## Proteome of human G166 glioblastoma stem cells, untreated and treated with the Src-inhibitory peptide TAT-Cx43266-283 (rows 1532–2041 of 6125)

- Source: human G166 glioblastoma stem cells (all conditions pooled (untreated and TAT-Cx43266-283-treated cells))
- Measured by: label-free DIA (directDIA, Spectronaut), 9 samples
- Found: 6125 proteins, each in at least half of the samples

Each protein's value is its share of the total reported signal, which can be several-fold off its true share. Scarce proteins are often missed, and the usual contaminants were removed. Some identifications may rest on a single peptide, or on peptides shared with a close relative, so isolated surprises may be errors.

PPIL3 [Q9H2H8]: 100 ppm; NUP50 [Q9UKX7]: 100 ppm; NUP133 [Q8WUM0]: 100 ppm; SLC25A11 [Q02978]: 100 ppm; ITPA [Q9BY32]: 100 ppm; SLC1A5 [Q15758]: 100 ppm; ASPH [Q12797]: 100 ppm; BRI3BP [Q8WY22]: 100 ppm; COPRS [Q9NQ92]: 100 ppm; GSPT2 [Q8IYD1]: 100 ppm; GPM6A [P51674]: 100 ppm; SH3PXD2B [A1X283]: 100 ppm; EHD1 [Q9H4M9]: 100 ppm; PAWR [Q96IZ0]: 100 ppm; SEC24D [O94855]: 100 ppm; MYCBP [Q99417]: 100 ppm; CBX5 [P45973]: 100 ppm; SCAMP1 [O15126]: 100 ppm; NRBP1 [Q9UHY1]: 100 ppm; IFIT3 [O14879]: 100 ppm; NT5DC3 [Q86UY8]: 100 ppm; ATP6V1D [Q9Y5K8]: 100 ppm; FN3K [Q9H479]: 100 ppm; GOLT1B [Q9Y3E0]: 100 ppm; LAMTOR1 [Q6IAA8]: 100 ppm; NABP1/NABP2 [Q96AH0]: 100 ppm; CD151 [P48509]: 100 ppm.
GSN [P06396]: 100 ppm; HNRNPL [P14866]: 100 ppm; MRPS17 [Q9Y2R5]: 99 ppm; RBX1 [P62877]: 99 ppm; PABPC1 [P11940]: 99 ppm; NUBP2 [Q9Y5Y2]: 99 ppm; PPHLN1 [Q8NEY8]: 99 ppm; PRPF6 [O94906]: 99 ppm; FAM136A [Q96C01]: 98 ppm; STK24 [Q9Y6E0]: 98 ppm; PLXNB2 [O15031]: 98 ppm; MOV10 [Q9HCE1]: 98 ppm; LRPAP1 [P30533]: 98 ppm; RAB1A [P62820]: 98 ppm; ZC3H11A [O75152]: 98 ppm; NDUFV2 [P19404]: 98 ppm; CA2 [P00918]: 98 ppm; ARHGAP18 [Q8N392]: 98 ppm; FDX1 [P10109]: 98 ppm; M6PR [P20645]: 98 ppm; LARP1 [Q6PKG0]: 98 ppm; AP1S2 [P56377]: 98 ppm; FUBP1 [Q96AE4]: 97 ppm; FAM3C [Q92520]: 97 ppm; TCEA1 [P23193]: 97 ppm; CLPX [O76031]: 97 ppm; EMC2 [Q15006]: 97 ppm.
MVK [Q03426]: 97 ppm; MRPS7 [Q9Y2R9]: 96 ppm; EIF3A [Q14152]: 96 ppm; TMX4 [Q9H1E5]: 96 ppm; PSMB7 [Q99436]: 96 ppm; MRPL1 [Q9BYD6]: 96 ppm; CAVIN3 [Q969G5]: 96 ppm; FUNDC2 [Q9BWH2]: 96 ppm; NPC2 [P61916]: 95 ppm; CLUH [O75153]: 95 ppm; NDUFV3 [P56181]: 95 ppm; FTH1 [P02794]: 95 ppm; GPN1 [Q9HCN4]: 95 ppm; NUDT4 [Q9NZJ9]: 95 ppm; PACSIN3 [Q9UKS6]: 95 ppm; EXOSC1 [Q9Y3B2]: 95 ppm; TBC1D15 [Q8TC07]: 95 ppm; DDX41 [Q9UJV9]: 95 ppm; MCMBP [Q9BTE3]: 94 ppm; MRPL41 [Q8IXM3]: 94 ppm; GPD2 [P43304]: 94 ppm; STAMBP [O95630]: 94 ppm; PANK4 [Q9NVE7]: 94 ppm; CWC15 [Q9P013]: 94 ppm; MMS19 [Q96T76]: 94 ppm; EXOSC5 [Q9NQT4]: 94 ppm; PSMB10 [P40306]: 94 ppm.
CSNK2A2 [P19784]: 94 ppm; NFU1 [Q9UMS0]: 94 ppm; ADSL [P30566]: 94 ppm; MSH2 [P43246]: 94 ppm; TBL1XR1 [Q9BZK7]: 93 ppm; RSL1D1 [O76021]: 93 ppm; AAK1 [Q2M2I8]: 93 ppm; AP3M1 [Q9Y2T2]: 93 ppm; HACD2 [Q6Y1H2]: 93 ppm; ATP6V1H [Q9UI12]: 93 ppm; ACTN1 [P12814]: 93 ppm; RAB35 [Q15286]: 93 ppm; TRIP13 [Q15645]: 93 ppm; ELP1 [O95163]: 93 ppm; GBP2 [P32456]: 93 ppm; PNN [Q9H307]: 92 ppm; SV2A [Q7L0J3]: 92 ppm; PPIC [P45877]: 92 ppm; NUDT19 [A8MXV4]: 92 ppm; UFSP2 [Q9NUQ7]: 92 ppm; SNX9 [Q9Y5X1]: 92 ppm; GET4 [Q7L5D6]: 92 ppm; DCTD [P32321]: 92 ppm; SMU1 [Q2TAY7]: 92 ppm; BCAT1 [P54687]: 92 ppm; CREB1 [P16220]: 92 ppm; NDUFS5 [O43920]: 92 ppm.
RAB3GAP2 [Q9H2M9]: 91 ppm; PXMP2 [Q9NR77]: 91 ppm; TBK1 [Q9UHD2]: 91 ppm; YTHDC2 [Q9H6S0]: 91 ppm; NIPSNAP2 [O75323]: 91 ppm; GBF1 [Q92538]: 91 ppm; MRPL24 [Q96A35]: 91 ppm; NOP10 [Q9NPE3]: 91 ppm; EML2 [O95834]: 91 ppm; ZNF207 [O43670]: 91 ppm; POLR2B [P30876]: 91 ppm; MYO1C [O00159]: 90 ppm; GNL3 [Q9BVP2]: 90 ppm; DDX49 [Q9Y6V7]: 90 ppm; TSNAX [Q99598]: 90 ppm; NFKB1 [P19838]: 90 ppm; NSF [P46459]: 90 ppm; CD34 [P28906]: 90 ppm; CHMP2A [O43633]: 90 ppm; MRPS6 [P82932]: 90 ppm; KDM3B [Q7LBC6]: 90 ppm; HEATR1 [Q9H583]: 90 ppm; CPSF3 [Q9UKF6]: 90 ppm; TSC22D1 [Q15714]: 90 ppm; EIF2B1 [Q14232]: 90 ppm; PDLIM5 [Q96HC4]: 90 ppm; RAB8B [Q92930]: 89 ppm.
CYFIP1 [Q7L576]: 89 ppm; WBP2 [Q969T9]: 89 ppm; FADS2 [O95864]: 89 ppm; TSG101 [Q99816]: 89 ppm; QARS1 [P47897]: 89 ppm; NAXE [Q8NCW5]: 89 ppm; DDT [P30046]: 89 ppm; ATP6AP2 [O75787]: 89 ppm; STAG2 [Q8N3U4]: 89 ppm; POLDIP2 [Q9Y2S7]: 89 ppm; ZFP36L1 [Q07352]: 89 ppm; SKIC8 [Q9GZS3]: 89 ppm; RUVBL1 [Q9Y265]: 89 ppm; POLR1D [Q9Y2S0]: 89 ppm; ABCD3 [P28288]: 89 ppm; GOSR1 [O95249]: 88 ppm; TFG [Q92734]: 88 ppm; POP7 [O75817]: 88 ppm; VASP [P50552]: 88 ppm; HSPA14 [Q0VDF9]: 88 ppm; IGFBP7 [Q16270]: 88 ppm; DFFA [O00273]: 88 ppm; ABCA12 [Q86UK0]: 88 ppm; PARP4 [Q9UKK3]: 88 ppm; RPL26L1 [Q9UNX3]: 88 ppm; Uncharacterized protein FLJ45252 (Q6ZSR9): 88 ppm; UBE2J1 [Q9Y385]: 88 ppm.
NELFA [Q9H3P2]: 88 ppm; NUP88 [Q99567]: 88 ppm; PSME3 [P61289]: 88 ppm; NELFCD [Q8IXH7]: 88 ppm; CFL2 [Q9Y281]: 87 ppm; TSTD1 [Q8NFU3]: 87 ppm; LAMTOR5 [O43504]: 87 ppm; EIF2AK2 [P19525]: 87 ppm; SRRM1 [Q8IYB3]: 87 ppm; IRGQ [Q8WZA9]: 87 ppm; PLS1 [Q14651]: 87 ppm; PRIM2 [P49643]: 87 ppm; EIF1AX [P47813]: 87 ppm; PAIP1 [Q9H074]: 87 ppm; WDR82 [Q6UXN9]: 87 ppm; POLR2A [P24928]: 87 ppm; LYPLAL1 [Q5VWZ2]: 87 ppm; H1-5 [P16401]: 87 ppm; SLC35A4 [L0R6Q1]: 86 ppm; NCSTN [Q92542]: 86 ppm; HSD17B8 [Q92506]: 86 ppm; CDK9 [P50750]: 86 ppm; CIAO1 [O76071]: 86 ppm; PRKAG1 [P54619]: 86 ppm; EXOC5 [O00471]: 86 ppm; TPD52 [P55327]: 86 ppm; DTX3L [Q8TDB6]: 86 ppm.
BCL10 [O95999]: 86 ppm; RPS26 [P62854]: 86 ppm; TSPO [P30536]: 86 ppm; PALM2AKAP2 [Q9Y2D5]: 86 ppm; EXOSC3 [Q9NQT5]: 86 ppm; BCS1L [Q9Y276]: 85 ppm; TOLLIP [Q9H0E2]: 85 ppm; ABCB6 [Q9NP58]: 85 ppm; RDH14 [Q9HBH5]: 85 ppm; ARFGAP3 [Q9NP61]: 85 ppm; MRPL18 [Q9H0U6]: 85 ppm; NCK1 [P16333]: 85 ppm; GATD3 [P0DPI2]: 85 ppm; SELENOH [Q8IZQ5]: 85 ppm; UBE2H [P62256]: 85 ppm; CDKN2A [Q8N726]: 85 ppm; SLC37A4 [O43826]: 85 ppm; MRPL23 [Q16540]: 85 ppm; DSG2 [Q14126]: 85 ppm; MFAP1 [P55081]: 85 ppm; LPCAT3 [Q6P1A2]: 85 ppm; NUDT2 [P50583]: 84 ppm; MRPS15 [P82914]: 84 ppm; HMGN4 [O00479]: 84 ppm; PSMD5 [Q16401]: 84 ppm; MAN2B1 [O00754]: 84 ppm; KIF13B [Q9NQT8]: 84 ppm.
EXOSC7 [Q15024]: 84 ppm; KLC2 [Q9H0B6]: 84 ppm; RETREG3 [Q86VR2]: 84 ppm; FAM114A1 [Q8IWE2]: 84 ppm; NAGA [P17050]: 84 ppm; PCK2 [Q16822]: 84 ppm; CCDC43 [Q96MW1]: 84 ppm; WRNIP1 [Q96S55]: 84 ppm; DYNLL2 [Q96FJ2]: 84 ppm; CENPB [P07199]: 84 ppm; CDK5RAP3 [Q96JB5]: 84 ppm; TSEN15 [Q8WW01]: 84 ppm; DNMT1 [P26358]: 84 ppm; CHMP5 [Q9NZZ3]: 83 ppm; HDAC1 [Q13547]: 83 ppm; MID1 [O15344]: 83 ppm; CFAP20 [Q9Y6A4]: 83 ppm; GLIPR2 [Q9H4G4]: 83 ppm; DUT [P33316]: 83 ppm; SETD7 [Q8WTS6]: 83 ppm; YME1L1 [Q96TA2]: 83 ppm; ARMCX3 [Q9UH62]: 83 ppm; ATP1B1 [P05026]: 83 ppm; ACAA1 [P09110]: 83 ppm; ZYX [Q15942]: 83 ppm; CDKN1A [P38936]: 82 ppm; GIT1 [Q9Y2X7]: 82 ppm.
PSMG2 [Q969U7]: 82 ppm; LSM1 [O15116]: 82 ppm; FRYL [O94915]: 82 ppm; RPP30 [P78346]: 82 ppm; MRPL43 [Q8N983]: 82 ppm; ARMC10 [Q8N2F6]: 82 ppm; CPTP [Q5TA50]: 82 ppm; NR2C2AP [Q86WQ0]: 82 ppm; TBCE [Q15813]: 82 ppm; LARP4B [Q92615]: 82 ppm; WARS1 [P23381]: 82 ppm; SART3 [Q15020]: 82 ppm; CCT4 [P50991]: 82 ppm; PES1 [O00541]: 82 ppm; ATL3 [Q6DD88]: 82 ppm; SPCS1 [Q9Y6A9]: 82 ppm; DAG1 [Q14118]: 82 ppm; ATP6AP1 [Q15904]: 81 ppm; BRD4 [O60885]: 81 ppm; MT2A [P02795]: 81 ppm; ARL2 [P36404]: 81 ppm; RPL37A [P61513]: 81 ppm; RBM17 [Q96I25]: 81 ppm; C11orf68 [Q9H3H3]: 81 ppm; CRNKL1 [Q9BZJ0]: 81 ppm; NDUFAF4 [Q9P032]: 81 ppm; SLAIN2 [Q9P270]: 81 ppm.
LUC7L3 [O95232]: 81 ppm; FAF1 [Q9UNN5]: 81 ppm; TBCD [Q9BTW9]: 81 ppm; C8orf33 [Q9H7E9]: 81 ppm; DDX56 [Q9NY93]: 81 ppm; LAMB2 [P55268]: 81 ppm; NCAPG [Q9BPX3]: 81 ppm; NCOA5 [Q9HCD5]: 81 ppm; BYSL [Q13895]: 81 ppm; UNG [P13051]: 80 ppm; RAP1A [P62834]: 80 ppm; TMUB1 [Q9BVT8]: 80 ppm; UBE3A [Q05086]: 80 ppm; TSR2 [Q969E8]: 80 ppm; MRM1 [Q6IN84]: 80 ppm; UBE2O [Q9C0C9]: 80 ppm; RALA [P11233]: 80 ppm; SARM1 [Q6SZW1]: 80 ppm; AARS2 [Q5JTZ9]: 80 ppm; SUPT5H [O00267]: 80 ppm; PDXP [Q96GD0]: 80 ppm; HNRNPLL [Q8WVV9]: 80 ppm; TMX2 [Q9Y320]: 80 ppm; ILVBL [A1L0T0]: 80 ppm; TREX1 [Q9NSU2]: 80 ppm; SET [Q01105]: 80 ppm; HAPLN1 [P10915]: 80 ppm.
TIMP1 [P01033]: 79 ppm; CARS2 [Q9HA77]: 79 ppm; SLC7A1 [P30825]: 79 ppm; SPART [Q8N0X7]: 79 ppm; PDCL3 [Q9H2J4]: 79 ppm; ATP6V0A1 [Q93050]: 79 ppm; EIF4G1 [Q04637]: 79 ppm; GPKOW [Q92917]: 79 ppm; ENDOG [Q14249]: 79 ppm; SRSF10 [O75494]: 79 ppm; TFB1M [Q8WVM0]: 79 ppm; NUBP1 [P53384]: 79 ppm; MRPS16 [Q9Y3D3]: 79 ppm; MRPL27 [Q9P0M9]: 78 ppm; NAA35 [Q5VZE5]: 78 ppm; RAD50 [Q92878]: 78 ppm; GTF2A2 [P52657]: 78 ppm; PTRH2 [Q9Y3E5]: 78 ppm; ARIH1 [Q9Y4X5]: 78 ppm; WIPF1 [O43516]: 78 ppm; PKIG [Q9Y2B9]: 78 ppm; GPX8 [Q8TED1]: 78 ppm; PSMD2 [Q13200]: 78 ppm; SLC12A2 [P55011]: 78 ppm; RNF213 [Q63HN8]: 78 ppm; FCHO2 [Q0JRZ9]: 78 ppm; PELP1 [Q8IZL8]: 78 ppm.
SCAF4 [O95104]: 77 ppm; PIGK [Q92643]: 77 ppm; OCRL [Q01968]: 77 ppm; LAGE3 [Q14657]: 77 ppm; ARHGAP29 [Q52LW3]: 77 ppm; YIPF4 [Q9BSR8]: 77 ppm; COPS5 [Q92905]: 77 ppm; PDP1 [Q9P0J1]: 77 ppm; ITPK1 [Q13572]: 77 ppm; NOL3 [O60936]: 77 ppm; RABIF [P47224]: 77 ppm; THUMPD3 [Q9BV44]: 77 ppm; EIF2B3 [Q9NR50]: 77 ppm; MAEL [Q96JY0]: 77 ppm; UBA7 [P41226]: 77 ppm; DHFR [P00374]: 77 ppm; L2HGDH [Q9H9P8]: 77 ppm; SKIC3 [Q6PGP7]: 77 ppm; RRAS [P10301]: 77 ppm; YKT6 [O15498]: 77 ppm; IK [Q13123]: 76 ppm; PDLIM1 [O00151]: 76 ppm; MTPN [P58546]: 76 ppm; POFUT1 [Q9H488]: 76 ppm; STXBP3 [O00186]: 76 ppm; JPT2 [Q9H910]: 76 ppm; CTSA [P10619]: 76 ppm.
NUDCD3 [Q8IVD9]: 76 ppm; OSBP2 [Q969R2]: 76 ppm; MRPL15 [Q9P015]: 76 ppm; UNC119B [A6NIH7]: 76 ppm; H6PD [O95479]: 76 ppm; HIRIP3 [Q9BW71]: 76 ppm; GLTP [Q9NZD2]: 76 ppm; ATP6V1F [Q16864]: 76 ppm; PDCD6 [O75340]: 76 ppm; BABAM2 [Q9NXR7]: 75 ppm; DNMBP [Q6XZF7]: 75 ppm; CLPP [Q16740]: 75 ppm; MOCS2 [O96033]: 75 ppm; OVCA2 [Q8WZ82]: 75 ppm; MND1 [Q9BWT6]: 75 ppm; MPI [P34949]: 75 ppm; TM7SF2 [O76062]: 75 ppm; IKBIP [Q70UQ0]: 75 ppm; CCS [O14618]: 75 ppm; CLCN7 [P51798]: 75 ppm; HGH1 [Q9BTY7]: 75 ppm; MTHFS [P49914]: 75 ppm; PPIE [Q9UNP9]: 75 ppm; GNB4 [Q9HAV0]: 75 ppm; NUFIP2 [Q7Z417]: 75 ppm; THOC2 [Q8NI27]: 75 ppm; TAP2 [Q03519]: 75 ppm.
EXOSC8 [Q96B26]: 75 ppm; VRK1 [Q99986]: 75 ppm; EMC7 [Q9NPA0]: 75 ppm; ROCK2 [O75116]: 74 ppm; KRR1 [Q13601]: 74 ppm; CHMP1A [Q9HD42]: 74 ppm; F11R [Q9Y624]: 74 ppm; PRPF3 [O43395]: 74 ppm; CPSF1 [Q10570]: 74 ppm; GOLGB1 [Q14789]: 74 ppm; BCKDHB [P21953]: 74 ppm; MAIP1 [Q8WWC4]: 74 ppm; XIAP [P98170]: 73 ppm; LANCL2 [Q9NS86]: 73 ppm; ANXA4 [P09525]: 73 ppm; MRGBP [Q9NV56]: 73 ppm; UBQLN2 [Q9UHD9]: 73 ppm; EIF2B2 [P49770]: 73 ppm; FXR2 [P51116]: 73 ppm; NOC2L [Q9Y3T9]: 73 ppm; POGLUT3 [Q7Z4H8]: 73 ppm; NFS1 [Q9Y697]: 73 ppm; MAGED2 [Q9UNF1]: 73 ppm; SCD [O00767]: 73 ppm; MRPS22 [P82650]: 73 ppm; POLE3 [Q9NRF9]: 73 ppm; GTPBP1 [O00178]: 73 ppm.
TOMM40 [O96008]: 73 ppm; NDUFB1 [O75438]: 73 ppm; WDR6 [Q9NNW5]: 73 ppm; NUP107 [P57740]: 73 ppm; DCTN5 [Q9BTE1]: 73 ppm; RABL3 [Q5HYI8]: 72 ppm; TCAF1 [Q9Y4C2]: 72 ppm; SLC25A36/SLC25A33 [Q96CQ1]: 72 ppm; WDR36 [Q8NI36]: 72 ppm; HDHD5 [Q9BXW7]: 72 ppm; SMC2 [O95347]: 72 ppm; HEXIM1 [O94992]: 72 ppm; CC2D1A [Q6P1N0]: 72 ppm; CCDC6 [Q16204]: 72 ppm; ATG7 [O95352]: 72 ppm; AIDA [Q96BJ3]: 72 ppm; COX6A1 [P12074]: 72 ppm; EXOSC10 [Q01780]: 72 ppm; TMEM263 [Q8WUH6]: 72 ppm; AFG2A [Q8NB90]: 72 ppm; RWDD4 [Q6NW29]: 72 ppm; ALDH5A1 [P51649]: 72 ppm; CEMIP2 [Q9UHN6]: 72 ppm; SPOUT1 [Q5T280]: 72 ppm; AQR [O60306]: 72 ppm; PPIF [P30405]: 72 ppm; ATP6V1G1 [O75348]: 72 ppm.
GSTM2 [P28161]: 71 ppm; AAAS [Q9NRG9]: 71 ppm; STXBP1 [P61764]: 71 ppm; DCTN3 [O75935]: 71 ppm; GPR89A/GPR89B [B7ZAQ6]: 71 ppm; SLBP [Q14493]: 71 ppm; UAP1L1 [Q3KQV9]: 71 ppm; DBR1 [Q9UK59]: 71 ppm; TOR1AIP2 [Q8NFQ8]: 71 ppm; ITPR3 [Q14573]: 71 ppm; PPCS [Q9HAB8]: 71 ppm; NLE1 [Q9NVX2]: 71 ppm; RIT2 [Q99578]: 71 ppm; ALDH7A1 [P49419]: 70 ppm; DCTN1 [Q14203]: 70 ppm; RTL8C [A6ZKI3]: 70 ppm; CHERP [Q8IWX8]: 70 ppm; TIMM17B [O60830]: 70 ppm; PWP1 [Q13610]: 70 ppm; ECE1 [P42892]: 70 ppm; MTAP [Q13126]: 70 ppm; PROCR [Q9UNN8]: 70 ppm; RBMXL1 [Q96E39]: 70 ppm; NFYB [P25208]: 70 ppm; RIT1 [Q92963]: 70 ppm; PDCD11 [Q14690]: 70 ppm; ZFPL1 [O95159]: 70 ppm.
MRPS24 [Q96EL2]: 70 ppm; CSK [P41240]: 70 ppm; PCM1 [Q15154]: 70 ppm; STAT2 [P52630]: 69 ppm; PIGU [Q9H490]: 69 ppm; SLC30A9 [Q6PML9]: 69 ppm; DYNLL1 [P63167]: 69 ppm; GBP1 [P32455]: 69 ppm; SRR [Q9GZT4]: 69 ppm; HOOK3 [Q86VS8]: 69 ppm; YAP1 [P46937]: 69 ppm; SACM1L [Q9NTJ5]: 69 ppm; CCZ1B/CCZ1 [P86790]: 69 ppm; TIMM23/TIMM23B [O14925]: 69 ppm; NAA15 [Q9BXJ9]: 69 ppm; TRIM21 [P19474]: 69 ppm; CAPZA2 [P47755]: 69 ppm; POLD2 [P49005]: 69 ppm; CRIP2 [P52943]: 69 ppm; KIFC1 [Q9BW19]: 69 ppm; LAMP2 [P13473]: 69 ppm; GSDMD [P57764]: 69 ppm; PTPN23 [Q9H3S7]: 69 ppm; MRPL3 [P09001]: 69 ppm; ICMT [O60725]: 69 ppm; MAN1A2 [O60476]: 69 ppm; YTHDF3 [Q7Z739]: 69 ppm.
MCU [Q8NE86]: 69 ppm; DHX16 [O60231]: 68 ppm; FAM114A2 [Q9NRY5]: 68 ppm; YIPF5 [Q969M3]: 68 ppm; LRWD1 [Q9UFC0]: 68 ppm; RPL15 [P61313]: 68 ppm; CLASP2 [O75122]: 68 ppm; TSSC4 [Q9Y5U2]: 68 ppm; SRSF5 [Q13243]: 68 ppm; CPD [O75976]: 68 ppm; LUC7L [Q9NQ29]: 68 ppm; PIK3C3 [Q8NEB9]: 68 ppm; PPP1R8 [Q12972]: 68 ppm; CRAT [P43155]: 68 ppm; TPPP3 [Q9BW30]: 68 ppm; EXOC7 [Q9UPT5]: 68 ppm; COPS3 [Q9UNS2]: 68 ppm; CSE1L [P55060]: 68 ppm; HSDL2 [Q6YN16]: 68 ppm; DPY30 [Q9C005]: 68 ppm; MCCC2 [Q9HCC0]: 68 ppm; RNF114 [Q9Y508]: 68 ppm; TSR1 [Q2NL82]: 68 ppm; MYO6 [Q9UM54]: 68 ppm.